**NFX1, Transcriptional repressor NF-X1, Homo sapiens [Q12986]**

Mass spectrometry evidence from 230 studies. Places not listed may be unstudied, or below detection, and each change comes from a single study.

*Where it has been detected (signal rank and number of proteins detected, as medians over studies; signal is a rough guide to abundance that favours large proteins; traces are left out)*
NCI-H929 cells; #1200 of 8500 (1 study)
THP-1 macrophages (Homo sapiens with Vaccinia virus); #1300 of 7200 (1 study)
RC-K8 cells; #1500 of 7800 (1 study)
soleus muscle; #1400 of 5800 (1 study)
KBM-7 cells; #1700 of 7500 (1 study)
HCCLM3 cells; #1500 of 5800 (1 study)
skeletal muscle fibers; #1200 of 3200 (1 study)
JJN-3 cells; #2000 of 8400 (1 study)
OCI-Ly1 cells; #2000 of 7900 (1 study)
D283 Med cells; #2200 of 9600 (1 study)
cancer cell lines; #1900 of 7300 (1 study)
NALM-6 cells; #2400 of 8100 (1 study)
A-498 cells; #2300 of 7400 (1 study)
THP-1 macrophages; #2200 of 5900 (2 studies, 1200 to 3100)
bone marrow plasma cells; #2000 of 4900 (2 studies, 1400 to 2600)
aortic smooth muscle cells; #2300 of 5300 (1 study)
A549 cells (Homo sapiens with Simian adenovirus Y25 with Severe acute respiratory syndrome coronavirus 2); #2500 of 6400 (1 study)
K029A cells; #2600 of 6600 (1 study)
KM12 cells; #2600 of 6700 (1 study)
A549-hACE2 cells (Homo sapiens with Severe acute respiratory syndrome coronavirus 2); #2700 of 6700 (1 study)
SK-MEL-28 cells; #3500 of 11000 (1 study)
A549-hACE2 cells; #2800 of 6700 (1 study)
urothelial cells (Homo sapiens with BK polyomavirus); #3000 of 7500 (1 study)
platelets; #1900 of 3100 (1 study)
MM.1S cells; #3000 of 7000 (3 studies, 2400 to 3800)
urothelial cells; #3100 of 7500 (1 study)
monocyte-derived mature dendritic cells (Homo sapiens with Human alphaherpesvirus 2); #2400 of 3800 (1 study)
LS180 cells; #4000 of 11000 (1 study)
GP2d cells; #3200 of 6700 (1 study)
kidney tubular epithelial cells; #3700 of 9200 (1 study)
Panc 10.05 cells; #2900 of 5500 (1 study)
MDA-MB-468 cells; #4100 of 11000 (1 study)
renal proximal tubular epithelial cells; #3400 of 7500 (1 study)
renal proximal tubular epithelial cells (Homo sapiens with BK polyomavirus); #3400 of 7500 (1 study)
SNU-423 cells; #3200 of 6600 (1 study)
1321N1 cells; #4100 of 11000 (1 study)
blood; #2400 of 3400 (1 study)
HFFF2 cells; #3300 of 6700 (1 study)
HFFF2 cells (Homo sapiens with Human betaherpesvirus 5); #3400 of 6800 (1 study)
SUM159PT cells; #3400 of 6800 (2 studies, 2500 to 4300)
blood platelets; #2700 of 4100 (1 study)
mesenchymal stem cells; #3500 of 7200 (2 studies, 3200 to 3900)
foreskin fibroblasts; #3600 of 7200 (1 study)
DAOY cells; #3600 of 7000 (1 study)
BT-549 cells; #3600 of 7200 (2 studies, 2400 to 4900)
THP-1 cells; #3500 of 6600 (2 studies, 2700 to 4200)
HFFF-TERT fibroblasts (Homo sapiens with Human betaherpesvirus 5); #3800 of 7800 (1 study)
HL-60 cells; #3300 of 5900 (1 study)
U2OS cells; #3800 of 7700 (2 studies)
HCT116 cells; #4100 of 8800 (4 studies, 3800 to 5800)
LM2 cells; #3700 of 7400 (1 study)
K562 cells; #3800 of 7500 (8 studies, middle half 3200 to 4400)
CD34+ hematopoietic stem/progenitor cells; #3700 of 7000 (1 study)
SEM cells; #4000 of 8100 (1 study)
KMS-34 cells; #3100 of 4700 (1 study)
Hep3B2.1-7 cells; #3700 of 6600 (1 study)
embryoid bodies; #3900 of 7200 (1 study)
NCI-H660 cells; #4500 of 9500 (1 study)
valve interstitial cells; #4000 of 7600 (1 study)
A549 cells; #4000 of 7400 (13 studies, middle half 2800 to 4800)
MDA-MB-231 cells; #4000 of 7100 (8 studies, middle half 3800 to 4300)
cultured breast cell line; #3900 of 6900 (1 study)
A375 cells; #4400 of 8500 (2 studies, 3200 to 5500)
1BR3-hTERT cells; #4100 of 7400 (1 study)
NB1 cells; #4300 of 8300 (2 studies, 2500 to 6200)
blood neutrophils; #3400 of 5000 (1 study)
MRC-5 cells; #3700 of 5900 (1 study)
A549-ACE2 cells (Homo sapiens with Severe acute respiratory syndrome coronavirus 2); #3800 of 6300 (1 study)
T-ALL cells; #4200 of 7500 (1 study)
A549-ACE2 cells; #3900 of 6300 (1 study)
MRC-5 cells (Homo sapiens with Simian adenovirus Y25 with Severe acute respiratory syndrome coronavirus 2); #3700 of 5900 (1 study)
HaCaT cells (Homo sapiens with Human alphaherpesvirus 1); #3700 of 5800 (1 study)
luminal progenitor cells; #3700 of 5800 (1 study)
glioblastoma cells; #4600 of 8700 (2 studies, 3800 to 5300)
Jurkat cells; #4200 of 7200 (8 studies, middle half 3400 to 4600)
KCNR cells; #4600 of 8700 (1 study)
liver spheroids; #3800 of 5900 (1 study)
HT-1080 cells; #4600 of 8500 (2 studies, 4400 to 4700)
U-87 MG cells; #4400 of 7900 (2 studies, 4400 to 4500)
OPM-2 cells; #4500 of 8100 (1 study)
LS1034 cells; #4400 of 7900 (1 study)
Flp-In T-REx 293 cells; #4600 of 8300 (1 study)
SNU-C5 cells (Homo sapiens with Escherichia coli); #4800 of 9100 (1 study)
embryonic stem cells; #4900 of 9300 (2 studies, 3400 to 6300)
mesangial cells; #4200 of 6800 (1 study)
cerebral organoids; #4000 of 6100 (1 study)
fibroblasts; #4200 of 6800 (1 study)
HUVEC-CS cells; #3900 of 5900 (1 study)
SNU-C5 cells; #4600 of 8000 (1 study)
hTERT RPE-1 cells; #4500 of 7800 (2 studies, 3700 to 5300)
RKO cells; #4400 of 7300 (3 studies, 3800 to 4600)
HT-29 cells; #4200 of 6800 (1 study)
iPSC-derived microglia; #4200 of 6700 (2 studies, 3600 to 4800)
colorectal cancer organoids; #4100 of 6200 (1 study)
HEK293 cells; #4600 of 7900 (10 studies, middle half 3400 to 5200)
LNCaP cells; #4900 of 8800 (1 study)
MIA PaCa-2 cells; #4400 of 7000 (1 study)
HFFF-TERT fibroblasts (Homo sapiens with human cytomegalovirus); #4500 of 7300 (1 study)
PC-3 cells; #5000 of 9000 (1 study)
iPSC-derived neural cells; #4800 of 8300 (1 study)
osteosarcoma cells; #4500 of 7100 (1 study)
GSC456 glioblastoma stem cells; #4500 of 7000 (1 study)
MAST109 cells; #5000 of 8700 (1 study)
fibroblasts (Homo sapiens with Human betaherpesvirus 5); #4400 of 6900 (1 study)
Huh7 cells; #5500 of 10000 (2 studies, 4400 to 6600)
AsPC-1 cells; #4400 of 6700 (1 study)
SH-SY5Y cells; #5200 of 9000 (6 studies, 3200 to 6700)
SW1990 cells; #4600 of 7000 (1 study)
Mast97 cells; #5100 of 8700 (1 study)
MEL202 R625G-DEG cells; #4900 of 7900 (1 study)
TIG-3 cells; #4500 of 6700 (1 study)
cultured cancer cells; #5000 of 8300 (1 study)
HEK293T cells; #4900 of 7800 (11 studies, middle half 2800 to 5100)
dermal fibroblasts; #4700 of 7100 (2 studies, 4100 to 5300)
22Rv1 cells; #4800 of 7300 (1 study)
iPSC-derived neuronal cells; #4900 of 7600 (1 study)
MFM223 and MDA-MB-231 cells; #4700 of 6900 (1 study)
HaCaT cells; #4700 of 7100 (2 studies, 3700 to 5700)
MCF7 cells; #5200 of 8400 (4 studies, 4300 to 5900)
MCF7 and T47D cells; #4800 of 7400 (1 study)
A549 cells (Homo sapiens with Influenza A virus); #5300 of 8800 (2 studies, 4700 to 5900)
SW620 cells; #4600 of 6500 (1 study)
prostate cancer cells; #5500 of 9600 (1 study)
retinal pigment epithelium; #4800 of 7100 (1 study)
PANC-1 cells; #5000 of 7800 (3 studies, 3300 to 5300)
Merkel cell carcinoma xenograft tumor (Homo sapiens with Mus musculus); #5900 of 11000 (1 study)
TEX cells; #4700 of 6800 (1 study)
bone marrow mesenchymal stem cells; #4800 of 7100 (1 study)
H441 cells; #5100 of 7700 (2 studies, 5000 to 5200)
giant cell tumor of bone cells; #4900 of 7000 (1 study)
VCaP cells; #4900 of 7100 (1 study)
LP-1 cells; #5300 of 8100 (1 study)
HAP1 cells; #5000 of 7200 (5 studies, 3500 to 5900)
COR-L24 cells; #5400 of 8500 (1 study)
SK-N-BE(2) cells; #5100 of 7600 (1 study)
ARPE-19 cells; #5300 of 8300 (1 study)
U937 cells; #5000 of 7300 (1 study)
BE(2)-C cells; #5100 of 7400 (1 study)
MD55A3 cells; #5200 of 7700 (1 study)
iPSC-derived retinal pigment epithelium; #5300 of 7600 (1 study)
mammary xenograft tumor (Homo sapiens with Mus musculus); #5500 of 8100 (1 study)
lymphoma cell lines; #5800 of 9100 (1 study)
MV4-11 cells; #5600 of 8400 (2 studies, 5000 to 6300)
IMR-90 cells; #5800 of 8800 (1 study)
induced pluripotent stem cells; #5600 of 8000 (5 studies, 3000 to 6500)
DLD-1 cells; #6000 of 8900 (3 studies, 3700 to 6400)
T-REx-293 cells; #6200 of 8900 (1 study)
iPSC-derived cardiomyocytes; #7100 of 11000 (1 study)

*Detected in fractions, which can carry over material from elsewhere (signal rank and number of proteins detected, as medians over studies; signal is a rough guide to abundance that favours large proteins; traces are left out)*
BLaER1 cells, chromatin; #990 of 4800 (1 study)
angular gyrus, sarkosyl-insoluble fraction; #1600 of 7500 (1 study)

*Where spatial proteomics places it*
nucleus; U2OS cells, NCI-H1975 cells, HEK293 cells, THP-1 cells
high-density nucleosol, including ribosome; HCC827 cells, MCF7 cells, NCI-H322 cells, U251 cells

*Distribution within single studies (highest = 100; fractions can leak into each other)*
haematopoietic and lymphoid cancer cell lines 100, large intestine cancer cell lines 64, kidney cancer cell lines 62, prostate cancer cell lines 61, down to biliary tract cancer cell lines 33
BT-549 cells 100, HCC70 cells 80, SK-BR-3 cells 78, HCC1569 cells 64, down to LCC2 cells 42
HCC2157 cells 100, BT-549 cells 83, HCC1599 cells 73, MDA-MB-453 cells 72, down to MDA-MB-468 cells 44
Panc 10.05 cells 100, AsPC-1 cells 39, SW1990 cells 35, PANC-1 cells 33, down to HPAC cells 4
fractions of neural stem cells: cytosol 100, whole 68, nucleus 36
fractions of MDA-MB-231 cells: small extracellular vesicles 100, large extracellular vesicles 50, motile vesicles 47, blebbisomes 40

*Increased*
human A673 Ewing sarcoma cells with doxycycline-inducible EWSR1-FLI1 shRNA | doxycycline-induced EWSR1-FLI1 knockdown vs untreated | 1.8x (n=3)
primary B cells isolated from human peripheral blood and cultured | EBV infection (7 days) vs uninfected | 1.3x (n=3)
primary B cells isolated from human peripheral blood and cultured | EBV infection (14 days) vs uninfected | 1.3x (n=3)
human Calu-3 lung adenocarcinoma cells | alpha variant SARS-CoV-2 (3 days) vs not infected | 1.3x (n=3)
human cultured cells | cysteine vs untreated | 1.6x (n=3)
human EW-7 Ewing sarcoma cells with doxycycline-inducible EWSR1-FLI1 shRNA | doxycycline-induced EWSR1-FLI1 knockdown vs untreated | 1.9x (n=3)
human HCT116 cells with auxin-inducible degron-tagged UPF1 | auxin-induced UPF1 depletion (24 h) vs DMSO | 1.9x (n=4)
H9 human embryonic stem cells differentiating into induced neurons by NGN2 induction | day 12 vs day 0 of neuronal differentiation | 1.5x (n=2)
human SK-MEL-2 melanoma cells | CDS2 knockout vs control sgRNA | 1.8x (n=4)

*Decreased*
10-week cortical organoids differentiated from human induced pluripotent stem cells vs human induced pluripotent stem cells (UCLiOO017-A-1 line) | cortical organoids (IDMA medium) vs undifferentiated iPSCs | quantified only in iPSC (n=3)
human DLD-1 colorectal cancer cells | WEHI-092 (10 µM, 6 h) vs DMSO | 1.9x (n=5)
human DLD-1 colorectal adenocarcinoma cells | WEHI-092 (6 h) vs DMSO | 1.9x (n=5)
embryoid bodies differentiated from human hi12 iPSCs vs human hi12 induced pluripotent stem cells | embryoid bodies vs iPSCs | 1.5x (n=3)
human EW-3 Ewing sarcoma cells with doxycycline-inducible EWSR1-ERG shRNA | doxycycline-induced EWSR1-ERG knockdown vs untreated | 1.6x (n=3)
human HCT-116 colon cancer cells | CB039 (24 h) vs DMSO | 1.7x (n=4)
human HEK293 cells | FLAG-UPF3A overexpression vs wild type | quantified only in wild type (n=4)
proliferative early-passage human IMR90 lung fibroblasts | DMAG-17 (3 days) vs untreated | 1.7x (n=3)
induced hepatocytes differentiated from human iPSCs in culture vs human induced pluripotent stem cells | induced hepatocytes vs iPSCs, both control | 5x (n=5)
H9 human embryonic stem cells differentiating into induced neurons by NGN2 induction | day 1 vs day 0 of neuronal differentiation | 1.3x (n=2)
H9 human embryonic stem cells differentiating into induced neurons by NGN2 induction | day 2 vs day 0 of neuronal differentiation | 1.3x (n=2)
human induced pluripotent stem cells 201B7 vs human dermal fibroblasts HDF1388 in culture | iPSC 201B7 vs parental dermal fibroblasts | 1.5x (n=3)
human induced pluripotent stem cells differentiated into keratinocytes in culture | day 17 of differentiation vs day 0 | 1.6x (n=5)
human Ff-I01 iPSCs differentiated into hepatocyte-like cells in 2D culture | day 7 of differentiation vs day 0 iPSCs | 1.8x (n=3)
human K029A melanoma cells | chronic BRAF-inhibitor resistant vs parental, both DMSO-treated | 1.8x (n=3)
immortalized human KM155C25 skeletal muscle satellite cells | differentiation day 3 (72 h) vs proliferating myoblasts (day -1) | 1.4x (n=3)
immortalized human KM155C25 skeletal muscle satellite cells | differentiation day 4 (96 h) vs proliferating myoblasts (day -1) | 1.4x (n=3)
human MCF7 breast cancer cells | STARD7 shRNA knockdown vs control shRNA | 1.7x (n=3)
human MDA-MB-231 breast cancer cells | WEHI-092 (10 µM, 24 h) vs DMSO | 1.6x (n=5)
human MDA-MB-231 breast cancer cells | WEHI-092 (6 h) vs DMSO | 1.6x (n=5)
human MDA-MB-231 breast cancer cells | WEHI-092 (24 h) vs DMSO | 1.6x (n=5)
primary human myotubes differentiated in culture from skeletal muscle myoblasts in serum-free medium | day 10 vs day 1 of differentiation, without IGF1 | quantified only in -IGF1 day 1 (n=4)
human ReNcell neural stem cells differentiated into neurons | day 3 vs day 0 of neuronal induction, 3D culture | 1.3x (n=2)
human ReNcell neural stem cells differentiated into neurons | day 8 vs day 0 of neuronal induction, 3D culture | 1.4x (n=2)
human ReNcell neural stem cells differentiated into neurons | day 18 vs day 0 of neuronal induction, 3D culture | 1.5x (n=2)
human RPE1 cells arrested in G1 with palbociclib | palbociclib 6 days vs 2 days | 1.3x (n=3)
human RPE1 cells arrested in G1 with palbociclib | palbociclib alone (enlarged) vs palbociclib plus Torin1 for 6 days | 1.6x (n=3)
human RPE1 cells arrested in G1 with palbociclib | enlarged cells vs contact-inhibited cells, both in palbociclib for 6 days | 1.5x (n=3)
human naive pluripotent stem cells differentiated in 2D culture toward trophectoderm | 2% DMSO vs N2B27 medium without DMSO | 1.6x

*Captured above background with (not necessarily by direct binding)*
tagged-bait pull-downs from human Flp-In T-REx 293 cells | ADAR1 p110 wild-type bait vs GFP control bait, no interferon | quantified only in p110 WT untreated (n=3)
tagged-bait pull-downs from human Flp-In T-REx 293 cells | ADAR1 p150 wild-type bait vs GFP control bait, interferon treated | quantified only in p150 WT IFN (n=3)
human 293T cells | organic solvent extraction followed by Ti4+-IMAC capture vs total cell lysate | quantified only in Ti4+-IMAC capture (n=3)
streptavidin pull-downs of APEX2-labelled proteins from doxycycline-induced human HEK293T cells expressing APEX2 fusion constructs | wild-type TTP-APEX2 pull-down vs GFP-APEX2 control | 2x (n=3)
streptavidin pull-downs of biotinylated proteins from human HEK-293T cells transduced with lentiviral constructs | TurboID::SQSTM1 pull-down vs TurboID alone | 2.5x (n=4)
anti-HA pull-downs from human HEK293T cells transiently expressing HA-tagged proteins | HA-PRRC2B long pull-down vs HA-mCherry control | quantified only in PRRC2B long (n=4)
anti-HA pull-downs from human HepG2-NTCP cells transfected with empty vector or HA-tagged hepatitis B virus core protein | HBc-HA pull-down vs empty vector control pull-down | 12x (n=3)
GFP-Trap pull-downs from human hTERT-RPE1 cells stably expressing GFP-WDFY2 vs GFP-Trap pull-downs from human hTERT-RPE1 cells stably expressing GFP | GFP-WDFY2 pull-down vs GFP alone | quantified only in GFP-WDFY2 (n=3)
streptavidin pull-downs of biotinylated proteins from human U87-MG cells expressing doxycycline-induced MX2 constructs with TurboID | MX2-TurboID fusion vs TurboID released from MX2 (T2A control), no interferon | 8.4x (n=4)
streptavidin pull-downs of biotinylated proteins from human U87-MG cells expressing doxycycline-induced MX2 constructs with TurboID | MX2-TurboID fusion vs TurboID released from MX2 (T2A control), both infected with HSV-1 | 6.8x (n=4)

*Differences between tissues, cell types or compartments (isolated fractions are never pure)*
Homo sapiens CD4+ T cells | nucleus vs cytosol, resting cells | 2.9x lower (n=3)
Homo sapiens CD4+ T cells | membrane/organelle fraction vs cytosol, resting cells | 2.7x lower (n=3)
Homo sapiens | foreskin fibroblasts vs HS980 embryonic stem cells | 1.6x higher (n=3)
Homo sapiens | HT-29 cells vs iPSCs | 1.4x lower (n=3)
extracellular vesicles from human MDA-MB-231 breast cancer cells | MoVes vs small EVs | 2.1x lower (n=3)
human neural stem cells | nucleus vs whole cell input | 1.9x lower (n=4)
human neural stem cells | nucleus vs cytosol | 2.7x lower (n=4)

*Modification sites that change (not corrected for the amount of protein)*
K707 acetylation (Q12986): human HAP1 cells | HDAC3 knockout with catalytically inactive HDAC3 vs wild type | 1.5x higher (n=3)
S123 phosphorylation (Q12986): human BT-474 cells | 10% serum (10 min) vs untreated | 3.6x lower (n=4)
S123 phosphorylation (Q12986): human retinal pigment epithelial cells | okadaic acid vs untreated | 1.4x higher (n=3)
S150 phosphorylation (Q12986): human 59M ovarian cancer cells | CT45 siRNA vs control siRNA, carboplatin | 2.4x higher (n=4)
S150 phosphorylation (Q12986): human Jurkat T cells | activation for 6 h vs unstimulated | 3x lower (n=3)
S150 phosphorylation (Q12986): human pluripotent stem cells differentiating into cerebral organoids | 4 days vs 0 min of differentiation | 1.6x lower (n=4)
S150 phosphorylation (Q12986): human pluripotent stem cells differentiating into cerebral organoids | 8 days vs 0 min of differentiation | 1.3x lower (n=4)
S154 phosphorylation (Q12986): human foreskin fibroblast HFF-1 cells | monkeypox virus infection (12 h) vs mock | 1.6x lower (n=5)
S326 phosphorylation (Q12986): human HCT116 cells | Salmonella infection (30 min) vs uninfected | 2.2x lower (n=3)
S326 phosphorylation (Q12986): human HCT116 cells | Salmonella infection (2 h) vs uninfected | 2.2x lower (n=3)
S90 phosphorylation (Q12986): human BL-2 Burkitt lymphoma cells | 30 min anti-IgM stimulation vs unstimulated, both with DMSO solvent | 2.8x lower (n=2)
S90 phosphorylation (Q12986): human HaCaT cells | 10% serum (10 min) vs untreated | 3.7x lower (n=4)
S985 phosphorylation (Q12986): human BL-2 Burkitt lymphoma cells | 30 min anti-IgM stimulation vs unstimulated, both with DMSO solvent | 3.7x higher (n=2)
Y231 phosphotyrosine (Q12986): human TMD8 lymphoma cells expressing BTK | BTK L528W vs wild-type BTK, both DMSO-treated | 1.9x lower (n=2)
Y231 phosphotyrosine (Q12986): human TMD8 lymphoma cells expressing BTK | pirtobrutinib vs DMSO in wild-type BTK cells | 2.5x lower (n=2)
Y231 phosphotyrosine (Q12986): human TMD8 lymphoma cells expressing BTK | pirtobrutinib vs DMSO in BTK L528W cells | 2.4x lower (n=3)